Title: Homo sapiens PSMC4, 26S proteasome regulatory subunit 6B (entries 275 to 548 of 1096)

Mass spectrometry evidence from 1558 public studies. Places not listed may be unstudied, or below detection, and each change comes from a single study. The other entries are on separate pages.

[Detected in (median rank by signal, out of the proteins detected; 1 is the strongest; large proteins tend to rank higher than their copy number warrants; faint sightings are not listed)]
* HFFF-TERT fibroblasts — #610 of 6900 (2 studies, 540 to 690)
* PLB-985 cells — #570 of 5900 (1 study)
* pheochromocytoma cells — #440 of 3600 (1 study)
* fibroblasts (Homo sapiens with Murine respirovirus) — #630 of 7300 (1 study)
* MO3.13 cells — #320 of 1800 (4 studies, 310 to 370)
* H4 cells — #530 of 5100 (1 study)
* OVSAHO cells — #520 of 5000 (1 study)
* 2-cell embryo — #580 of 6100 (1 study)
* CHME3 cells — #460 of 3800 (1 study)
* ML-2 cells — #570 of 5800 (1 study)
* NCI-H1975 cells — #550 of 5500 (2 studies, 490 to 610)
* pancreatic stellate cells — #390 of 2800 (2 studies, 330 to 460)
* WaGa cells (Homo sapiens with Merkel cell polyomavirus) — #480 of 4200 (1 study)
* PeTa cells — #450 of 3700 (1 study)
* PL-21 cells — #570 of 5700 (1 study)
* MCF7 and T47D cells — #650 of 7400 (1 study)
* blood — #350 of 2200 (2 studies, 180 to 530)
* nasal mucosa — #480 of 4000 (1 study)
* VM-Cub-1 cells — #370 of 2400 (1 study)
* germinal vesicle oocytes — #590 of 6000 (1 study)
* olfactory neuroepithelial cells — #420 of 2900 (1 study)
* memory T cells — #570 of 5500 (1 study)
* trophoblast stem cells — #550 of 5200 (2 studies, 490 to 620)
* HFFF-TERT fibroblasts (Homo sapiens with Vaccinia virus) — #640 of 6900 (2 studies, 560 to 720)
* RD cells — #680 of 7700 (2 studies, 650 to 700)
* low-grade serous ovarian carcinoma cell lines — #570 of 5500 (1 study)
* A431/CCKBR cells — #460 of 3500 (1 study)
* OE19 cells — #440 of 3200 (1 study)
* A549-hACE2 cells (Homo sapiens with Severe acute respiratory syndrome coronavirus 2) — #630 of 6700 (1 study)
* HMEC-1 cells — #450 of 3300 (1 study)
* ECRF24 cells — #450 of 3300 (1 study)
* UPMD2 cells — #440 of 3200 (1 study)
* BeWo b30 cells — #490 of 4000 (1 study)
* LPS141 cells — #640 of 6600 (1 study)
* urothelial cells — #680 of 7500 (1 study)
* NB4 cells — #550 of 4900 (2 studies, 540 to 560)
* MKL-1 cells (Homo sapiens with Merkel cell polyomavirus) — #490 of 3900 (1 study)
* embryonic stem cells — #660 of 7100 (6 studies, 530 to 3100)
* OCI-AML2 cells — #570 of 5200 (2 studies, 530 to 610)
* MCF7-TR cells — #440 of 3100 (1 study)
* metastatic tumor — #360 of 2100 (1 study)
* A549 cells (Homo sapiens with Influenza A virus) — #660 of 7100 (4 studies, 320 to 870)
* lymphoblastoid cells — #480 of 3600 (2 studies, 470 to 480)
* A1847 cells — #520 of 4400 (1 study)
* Huh7 cells (Homo sapiens with Severe acute respiratory syndrome coronavirus 2) — #610 of 5900 (2 studies, 600 to 610)
* SK-N-SH cells (Homo sapiens with Severe acute respiratory syndrome coronavirus 2) — #540 of 4600 (1 study)
* A431 cells — #630 of 6200 (4 studies, 400 to 940)
* prostate cancer cells — #670 of 7100 (3 studies, 490 to 1100)
* melanoma — #680 of 7300 (3 studies, 270 to 890)
* MM.1S cells — #600 of 5600 (8 studies, middle half 380 to 660)
* induced regulatory T cells — #470 of 3500 (1 study)
* Huh7 xenograft tumor (Homo sapiens with Mus musculus) — #530 of 4400 (1 study)
* fibroblasts — #610 of 5700 (6 studies, 500 to 790)
* H460 cells — #550 of 4800 (2 studies, 280 to 830)
* OCI-AML3 cells — #530 of 4300 (3 studies, 520 to 540)
* 451Lu cells — #500 of 4000 (1 study)
* A-498 cells — #590 of 5300 (2 studies, 550 to 620)
* choroid plexus organoids — #640 of 6300 (1 study)
* MV4-11 cells — #640 of 6300 (6 studies, 300 to 1100)
* Calu-3 cells (Homo sapiens with Severe acute respiratory syndrome coronavirus 2) — #690 of 7400 (4 studies, 520 to 740)
* HFE cells — #330 of 1700 (1 study)
* 1BR3-hTERT cells — #690 of 7400 (1 study)
* iPS cells — #470 of 3400 (5 studies, 360 to 520)
* A549-hACE2 cells — #660 of 6700 (1 study)
* bladder cancer cell lines — #560 of 4900 (1 study)
* NALM-6 cells — #730 of 8100 (1 study)
* MRC-5 cells — #560 of 4700 (2 studies, 500 to 620)
* enteroids — #640 of 6300 (1 study)
* PNT1A cells — #590 of 5300 (1 study)
* HepG2 cells — #620 of 5800 (21 studies, middle half 470 to 910)
* iPSC-derived neurons — #670 of 6800 (6 studies, 420 to 860)
* HFF-1 cells — #560 of 4700 (4 studies, 330 to 780)
* NCI-H929 cells — #760 of 8500 (1 study)
* Jurkat cells — #620 of 5600 (19 studies, middle half 510 to 710)
* HaCaT cells (Homo sapiens with Human alphaherpesvirus 1) — #620 of 5800 (1 study)
* metastatic pancreatic ductal adenocarcinoma tumor — #690 of 7000 (1 study)
* trophectoderm stem cells — #450 of 3000 (1 study)
* N/TERT-1 keratinocytes — #680 of 6900 (1 study)
* HK-2 cells — #560 of 4600 (2 studies, 420 to 700)
* Patu-T cells — #430 of 2800 (1 study)
* JSQ-3 cells — #470 of 3300 (1 study)
* cytotrophoblast progenitor cells — #450 of 2900 (1 study)
* MDA-MB-231 cells — #530 of 4100 (40 studies, middle half 420 to 720)
* 143B cells — #560 of 4500 (1 study)
* vertebra — #630 of 5700 (1 study)
* breast cell lines — #410 of 2300 (1 study)
* luminal progenitor cells — #640 of 5800 (1 study)
* SW620 cells — #600 of 5000 (6 studies, 370 to 790)
* myoblasts — #440 of 2700 (2 studies, 370 to 500)
* iPSC-derived endothelial cells — #690 of 6700 (1 study)
* 22Rv1 cells — #600 of 5100 (9 studies, middle half 550 to 700)
* keratinocytes — #540 of 4100 (6 studies, 470 to 790)
* NB1 cells — #780 of 8300 (2 studies, 580 to 970)
* myospheres — #420 of 2500 (1 study)
* bone marrow mesenchymal progenitor cells — #500 of 3500 (1 study)
* Panc 10.05 cells — #630 of 5500 (1 study)
* epidermal keratinocytes — #460 of 2900 (3 studies, 460 to 840)
* cartilage chondrocytes — #480 of 3100 (1 study)
* pluripotent stem cells — #640 of 5600 (1 study)
* hTERT RPE-1 cells — #730 of 7100 (3 studies, 430 to 800)
* H1299 cells — #740 of 7300 (3 studies, 360 to 920)
* T24 cells — #570 of 4400 (4 studies, 370 to 1400)
* SiHa cells (Homo sapiens with Human papillomavirus type 16) — #540 of 3900 (1 study)
* glioblastoma cells — #610 of 5000 (6 studies, 340 to 980)
* urothelial cells (Homo sapiens with BK polyomavirus) — #750 of 7500 (1 study)
* C1R cells — #410 of 2200 (1 study)
* iPSC-derived cortical neurons — #640 of 5500 (2 studies, 370 to 920)
* microglia — #740 of 7200 (1 study)
* SCaBER cells — #640 of 5400 (1 study)
* SK-MEL-2 cells — #710 of 6600 (1 study)
* LNCaP cells — #620 of 5000 (8 studies, middle half 500 to 710)
* SGBS preadipocytes — #450 of 2600 (1 study)
* KM12C cells — #720 of 6800 (1 study)
* MIA PaCa-2 cells — #620 of 5000 (12 studies, middle half 470 to 690)
* meninges — #490 of 3100 (1 study)
* pelvis — #650 of 5400 (1 study)
* NCI-H2030 cells — #660 of 5600 (2 studies, 660 to 670)
* WI-38 cells — #440 of 2500 (1 study)
* leukemic stem/progenitor cells — #790 of 7800 (1 study)
* 92-1 cells — #480 of 2900 (1 study)
* iPSC-derived midbrain progenitor cells — #730 of 6700 (1 study)
* THP-1 macrophages — #560 of 4000 (10 studies, middle half 530 to 680)
* RPMI-8226 cells — #620 of 4900 (3 studies, 610 to 830)
* differentiated SH-SY5Y cells — #320 of 1300 (1 study)
* THP-1 cells (Homo sapiens with Semliki Forest virus) — #630 of 4900 (1 study)
* teratoma — #520 of 3400 (1 study)
* neural stem cells — #820 of 8400 (2 studies, 810 to 830)
* thymus — #500 of 3100 (1 study)
* oocytes — #390 of 1900 (1 study)
* liver sinusoidal endothelial cells — #740 of 6800 (1 study)
* HPNE cells — #630 of 4900 (1 study)
* hippocampal graft (Homo sapiens with Mus musculus) — #790 of 7600 (1 study)
* PSN1 cells — #850 of 8900 (1 study)
* Kasumi-1 cells — #610 of 4500 (3 studies, 500 to 680)
* iPSC-derived neuronal cells — #790 of 7600 (1 study)
* acute myeloid leukemia cells — #600 of 4300 (1 study)
* skull — #590 of 4200 (2 studies, 550 to 630)
* neurons — #690 of 5800 (1 study)
* KARPAS-45 cells — #530 of 3400 (1 study)
* mobilized peripheral blood CD34+ cells — #840 of 8300 (1 study)
* iPSC-derived podocytes — #540 of 3400 (1 study)
* iPSC-derived cardiomyocytes — #620 of 4600 (8 studies, middle half 570 to 710)
* KURAMOCHI cells — #650 of 5100 (1 study)
* blastocyst — #700 of 5800 (1 study)
* skin fibroblasts — #580 of 3900 (10 studies, middle half 440 to 860)
* C3A cells — #540 of 3400 (1 study)
* soleus muscle — #630 of 4700 (2 studies, 430 to 830)
* MDA-MB-436 cells — #370 of 1600 (1 study)
* ovarian tumor — #790 of 7300 (3 studies, 740 to 1000)
* stem cell-derived cardiomyocyte aggregates — #580 of 4000 (1 study)
* red blood cells — #240 of 650 (6 studies, 110 to 320)
* cardiac fibroblasts — #520 of 3200 (2 studies, 410 to 640)
* SF188 cells — #490 of 2800 (1 study)
* placental villi (Homo sapiens with Zika virus) — #530 of 3200 (1 study)
* OVCAR-8 cells — #730 of 6000 (3 studies, 360 to 1200)
* CCRF-CEM cells — #560 of 3600 (1 study)
* hepatocyte-like cells — #540 of 3300 (1 study)
* BT-20 cells — #730 of 6000 (2 studies, 600 to 860)
* cerebral thrombus — #220 of 530 (1 study)
* aortic smooth muscle cells — #680 of 5300 (1 study)
* AC16 cells — #760 of 6500 (2 studies, 700 to 820)
* THP-1 cells — #630 of 4400 (20 studies, middle half 550 to 730)
* double-positive cells — #720 of 5800 (1 study)
* 786-O cells — #410 of 1900 (2 studies, 260 to 570)
* MEG-01 cells — #810 of 7300 (2 studies, 800 to 830)
* LM3 cells — #690 of 5300 (1 study)
* HBEC3-KT cells — #650 of 4600 (1 study)
* skin tumor — #770 of 6500 (1 study)
* bone marrow mesenchymal stromal cells — #660 of 4800 (2 studies, 520 to 810)
* cultured adipocytes — #740 of 6000 (1 study)
* THP-1 macrophages (Homo sapiens with Vaccinia virus) — #810 of 7200 (1 study)
* type 2 skeletal muscle fibers — #420 of 1900 (1 study)
* Ishikawa cells — #700 of 5400 (2 studies, 610 to 800)
* umbilical vein endothelial cells — #620 of 4100 (6 studies, 310 to 1100)
* placental villi — #550 of 3200 (1 study)
* PEER cells — #560 of 3400 (1 study)
* ovarian carcinoma — #640 of 4400 (1 study)
* cortical plate — #490 of 2600 (1 study)
* naive T cells — #710 of 5400 (1 study)
* colon goblet cells — #790 of 6800 (1 study)
* THP-1 cells (Homo sapiens with Mycobacterium marinum) — #530 of 3100 (1 study)
* colon cancer cells — #760 of 6100 (1 study)
* LOUCY cells — #590 of 3600 (1 study)
* Tig120 fibroblasts — #570 of 3500 (1 study)
* bone marrow leukemic blasts — #460 of 2200 (1 study)
* peripheral blood leukemia cells — #740 of 5600 (3 studies, 690 to 790)
* AsPC-1 cells — #620 of 4000 (3 studies, 460 to 760)
* NCI-H660 cells — #960 of 9500 (1 study)
* BT40 cells — #670 of 4600 (1 study)
* A549-ACE2 cells (Homo sapiens with Severe acute respiratory syndrome-related coronavirus) — #750 of 5700 (1 study)
* MelJuSo cells — #700 of 5000 (2 studies, 640 to 770)
* LGG275 astrocytoma cells — #720 of 5300 (1 study)
* iPSC-derived midbrain dopaminergic neurons — #820 of 6800 (2 studies, 690 to 940)
* LS1034 cells — #880 of 7900 (1 study)
* iris — #520 of 2800 (1 study)
* Caki-2 cells — #450 of 2100 (2 studies, 430 to 480)
* BT-549 cells — #760 of 5900 (4 studies, 620 to 1100)
* SW1710 cells — #500 of 2500 (1 study)
* induced hepatocytes — #770 of 5900 (1 study)
* gingival fibroblasts (Homo sapiens with Human alphaherpesvirus 1) — #730 of 5200 (1 study)
* HSMM-C3 cells — #650 of 4100 (1 study)
* ME-1 cells — #770 of 5800 (1 study)
* NLF cells — #610 of 3600 (1 study)
* kidney tubules — #710 of 5000 (1 study)
* maternal-fetal contact region — #350 of 1200 (1 study)
* CD8+ T cell clones — #540 of 2800 (1 study)
* bone marrow stromal cells — #540 of 2800 (2 studies, 380 to 700)
* OCI cells — #550 of 2900 (1 study)
* Flp-In T-REx 293 cells — #930 of 8300 (1 study)
* ACHN cells — #600 of 3400 (1 study)
* kidney tubulointerstitium — #850 of 6800 (1 study)
* sperm — #520 of 2600 (9 studies, middle half 440 to 630)
* lung tumor — #710 of 4700 (5 studies, 520 to 1700)
* MCF-7 cells — #670 of 4200 (37 studies, middle half 500 to 740)
* HMy2.C1R cells — #910 of 7700 (1 study)
* BEAS-2B cells — #520 of 2500 (3 studies, 360 to 760)
* NUGC cells — #490 of 2200 (1 study)
* CD34+ bone marrow cells — #670 of 4100 (1 study)
* alveolar type 2 epithelial cells — #530 of 2600 (1 study)
* astrocytes — #660 of 4000 (3 studies, 530 to 710)
* SUIT-2 cells — #500 of 2300 (2 studies, 400 to 610)
* prostate cancer organoids — #880 of 7100 (1 study)
* tumor-associated macrophages — #720 of 4700 (2 studies, 320 to 1100)
* HBLAK cells — #520 of 2400 (1 study)
* H441 cells — #920 of 7600 (3 studies, 820 to 1100)
* BT12 cells — #510 of 2400 (1 study)
* GSC456 glioblastoma stem cells — #880 of 7000 (1 study)
* EGI-1 cells — #810 of 5800 (1 study)
* KM12SM cells — #870 of 6700 (1 study)
* NBL-S cells — #660 of 3900 (1 study)
* MCF10A cells — #710 of 4500 (10 studies, middle half 590 to 840)
* H1792 cells — #570 of 2900 (1 study)
* paraganglioma — #630 of 3500 (1 study)
* KM12 cells — #790 of 5500 (2 studies, 720 to 860)
* T cells — #650 of 3700 (7 studies, 420 to 1400)
* HPAF-II cells — #660 of 3800 (2 studies, 580 to 740)
* OMM2.3 cells — #620 of 3300 (1 study)
* HK-2 cells (Homo sapiens with Severe acute respiratory syndrome coronavirus 2) — #710 of 4300 (1 study)
* prostate — #730 of 4700 (2 studies, 420 to 1000)
* HEK293A cells — #710 of 4400 (1 study)
* Huh7 cells (Homo sapiens with Dengue virus) — #460 of 1800 (1 study)
* WM-266-4 cells — #530 of 2500 (1 study)
* skin — #630 of 3400 (11 studies, middle half 560 to 780)
* monocytes — #580 of 2900 (4 studies, 560 to 1100)
* MKN cells — #510 of 2200 (1 study)
* HD-MB03 cells — #710 of 4300 (2 studies, 550 to 870)
* articular chondrocytes — #920 of 7200 (1 study)
* valve interstitial cells — #940 of 7600 (1 study)
* T47D cells — #710 of 4300 (8 studies, middle half 650 to 820)
* HCC827 cells — #730 of 4500 (2 studies, 220 to 1200)
* testis — #680 of 3900 (2 studies, 390 to 960)
* semen — #460 of 1800 (1 study)
* type 1 skeletal muscle fibers — #470 of 1900 (1 study)
* renal proximal tubular epithelial cells — #950 of 7500 (1 study)
* LNCaP AI cells — #900 of 6700 (1 study)
* HMC3 cells — #980 of 8100 (2 studies, 430 to 1500)
* neuroblastoma cells — #570 of 2700 (2 studies, 330 to 800)
* Caki-1 cells — #510 of 2200 (3 studies, 350 to 570)
* ventricular zone — #560 of 2600 (1 study)
* Hs 578T cells — #820 of 5600 (2 studies, 820 to 830)
* iPSC-derived astrocytes — #910 of 6800 (4 studies, 640 to 1300)
* infected red blood cells (Plasmodium falciparum with Homo sapiens) — #480 of 1900 (1 study)
* D283 Med cells — #1100 of 9600 (1 study)
* HPAC cells — #540 of 2400 (3 studies, 500 to 670)
* BT-474 cells — #840 of 5800 (4 studies, 120 to 1300)
* SK-N-BE(2)-C cells — #760 of 4700 (1 study)
* Capan-2 cells — #540 of 2400 (3 studies, 520 to 740)
* brown adipocytes — #610 of 3100 (1 study)
* coronary artery smooth muscle cells — #670 of 3600 (2 studies, 640 to 690)
* foreskin fibroblasts — #610 of 3000 (3 studies, 550 to 1600)
* transplanted colon organoids — #760 of 4700 (1 study)
* CD4+ T cells — #800 of 5200 (4 studies, 560 to 2400)
* ReN-derived astrocytes — #540 of 2300 (1 study)
* monocytes (Homo sapiens with Zika virus) — #600 of 2800 (1 study)